Title: gamma-sarcoglycan isoform X7 (XP_020921119.1) in Sus scrofa

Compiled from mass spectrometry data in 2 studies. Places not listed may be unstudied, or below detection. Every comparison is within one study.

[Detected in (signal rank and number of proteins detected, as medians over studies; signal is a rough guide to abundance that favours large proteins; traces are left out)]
- skeletal muscle (thigh); #710 of 1700 (1 study)
- skeletal muscle (upper arm); #750 of 1600 (1 study)
- skeletal muscle; #760 of 1400 (1 study)